== Protein content of whole pancreas from male C57BL/6J mice given vehicle or 8:2 fluorotelomer alcohol ==

Male C57BL/6J mice received daily oral gavage of vehicle or 8:2 fluorotelomer alcohol (8:2 FTOH) at 50 or 125 mg/kg/day for 90 days. Whole pancreas was collected and analysed by label-free data-independent LC-MS, with all groups pooled here. 8:2 FTOH is a volatile precursor of perfluorinated carboxylic acids and belongs to the per- and polyfluoroalkyl substances (PFAS). The pancreas is mostly exocrine acinar tissue, and the insulin-producing islets make up only a small fraction of it.

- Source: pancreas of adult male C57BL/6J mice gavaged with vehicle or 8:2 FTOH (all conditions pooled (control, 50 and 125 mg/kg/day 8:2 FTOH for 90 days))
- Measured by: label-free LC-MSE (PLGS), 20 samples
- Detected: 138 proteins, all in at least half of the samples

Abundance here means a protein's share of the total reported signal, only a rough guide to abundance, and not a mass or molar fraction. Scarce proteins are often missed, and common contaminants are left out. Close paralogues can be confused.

Amy2a5: 310000 ppm; Amy1: 120000 ppm; Cela2a: 39000 ppm; Ctrb1: 31000 ppm; Pnlip: 27000 ppm; P4hb: 25000 ppm; Eef1a1: 20000 ppm; Prss2: 20000 ppm; Hbb-b1: 19000 ppm; Pdia2: 19000 ppm; Cpa1: 18000 ppm; Cela1: 18000 ppm; Hspa5: 17000 ppm; Alb: 17000 ppm; Hba: 16000 ppm; Try5: 16000 ppm; Try4: 16000 ppm; Cel: 14000 ppm; Cela3b: 12000 ppm; Hbb-b2: 11000 ppm; Eef2: 8800 ppm; Eef1a2: 7700 ppm; Pnliprp1: 7000 ppm; Gstp1: 6900 ppm; Hist1h2bp: 6100 ppm; Actb: 5600 ppm; Actg1: 5500 ppm.
Atp5f1b: 5400 ppm; Rnase1: 5400 ppm; H2bu2: 5100 ppm; Hsp90b1: 4300 ppm; H4c1: 4300 ppm; Clps: 3700 ppm; Zg16: 3600 ppm; Rack1: 3500 ppm; Gstp2: 3400 ppm; Rplp2: 3300 ppm; Rpsa: 3200 ppm; Snd1: 3100 ppm; Acta2: 3000 ppm; Actg2: 3000 ppm; Krt8: 3000 ppm; Rps3: 3000 ppm; Gstm1: 2800 ppm; Ppia: 2800 ppm; H2aj: 2700 ppm; Ppib: 2700 ppm; Atp5f1a: 2400 ppm; Rplp0: 2300 ppm; Cpa2: 2300 ppm, found in 19 of 20; Gstm2: 2300 ppm; Tubb4b: 2200 ppm; H2bc1: 2100 ppm, found in 19 of 20; Actbl2: 2100 ppm.
Erp27: 2000 ppm; Pdia6: 1900 ppm; Rplp1: 1900 ppm; H2az2: 1900 ppm; Gstm7: 1900 ppm; Rps7: 1800 ppm; Tubb4a: 1800 ppm; Rps2: 1700 ppm, found in 17 of 20; Rps3a: 1700 ppm; Hdlbp: 1700 ppm; Bcat2: 1700 ppm, found in 19 of 20; Serpini2: 1700 ppm; Serpinb1a: 1600 ppm, found in 19 of 20; Tubb5: 1500 ppm; Gstm4: 1500 ppm; Gcat: 1500 ppm, found in 19 of 20; Nme1: 1400 ppm; Rpn1: 1400 ppm, found in 19 of 20; Ahcy: 1300 ppm, found in 15 of 20; Tubb2b: 1300 ppm; Rps12: 1300 ppm, found in 17 of 20; Eftud2: 1300 ppm, found in 14 of 20; Hyou1: 1200 ppm, found in 17 of 20; Hspa8: 1200 ppm, found in 19 of 20; Rps16: 1200 ppm, found in 16 of 20; Rrbp1: 1200 ppm, found in 19 of 20; Rps4x: 1200 ppm, found in 18 of 20.
Sycn: 1200 ppm, found in 19 of 20; Nme2: 1200 ppm; Tuba4a: 1100 ppm, found in 17 of 20; Hspa1l: 1100 ppm, found in 19 of 20; Rps15a: 1100 ppm, found in 15 of 20; Calr: 1100 ppm, found in 16 of 20; Gapdh: 1100 ppm; Tuba1b: 1000 ppm, found in 17 of 20; Rpl11: 980 ppm; Rpl12: 970 ppm, found in 16 of 20; Ssr4: 960 ppm, found in 17 of 20; Hsd17b13: 940 ppm, found in 16 of 20; Rps18: 870 ppm, found in 16 of 20; Tubb3: 870 ppm; Pnliprp2: 870 ppm, found in 18 of 20; Lrrc59: 840 ppm, found in 16 of 20; Rpl30: 830 ppm, found in 19 of 20; Phgdh: 820 ppm, found in 19 of 20; Mdh1: 810 ppm, found in 17 of 20; Hspa2: 810 ppm, found in 19 of 20; Tuba1c: 800 ppm, found in 17 of 20; Eif4a1: 760 ppm, found in 18 of 20; Rps5: 720 ppm, found in 14 of 20; Rpl23: 720 ppm, found in 13 of 20; Eif4a2: 680 ppm, found in 18 of 20; Rps28: 670 ppm, found in 16 of 20; Mdh2: 660 ppm, found in 14 of 20.
Tuba8: 660 ppm, found in 17 of 20; Pdia3: 650 ppm, found in 15 of 20; Tubb6: 650 ppm; Tuba1a: 630 ppm, found in 17 of 20; Fkbp11: 580 ppm, found in 15 of 20; Rps25: 580 ppm, found in 14 of 20; H3-3a: 570 ppm, found in 16 of 20; H3-5: 570 ppm, found in 16 of 20; H3c2: 570 ppm, found in 16 of 20; Hspa1a: 550 ppm, found in 18 of 20; Rpl5: 530 ppm, found in 19 of 20; H3c1: 520 ppm, found in 16 of 20; Ddost: 510 ppm, found in 13 of 20; Rpl9: 500 ppm, found in 12 of 20; Eif5a: 500 ppm, found in 16 of 20; Rps27: 480 ppm, found in 13 of 20; Gstm3: 470 ppm, found in 17 of 20; Rps27l: 470 ppm, found in 13 of 20; Rps17: 460 ppm, found in 14 of 20; Slc25a5: 460 ppm, found in 10 of 20; Serpinb1b: 410 ppm, found in 17 of 20; Reg1: 410 ppm, found in 12 of 20; Eef1g: 360 ppm, found in 11 of 20; Eif5a2: 360 ppm, found in 16 of 20; Rpl31: 310 ppm, found in 11 of 20; Rps15: 310 ppm, found in 11 of 20; Hsp90ab1: 300 ppm, found in 15 of 20.
Rpl22: 250 ppm, found in 10 of 20; Prdx4: 230 ppm, found in 10 of 20; Hsd17b11: 76 ppm, found in 10 of 20.

Secreted digestive enzymes made by acinar cells lead the list: amylases, elastases, chymotrypsinogen B, pancreatic lipase, trypsins, carboxypeptidases and colipase. Alongside them are the ER folding chaperones needed for that secretory load, such as protein disulfide-isomerases, BiP and endoplasmin. Hemoglobin chains and albumin rank high because of blood retained in the tissue. Values are each protein's share of the summed signal, not absolute amounts.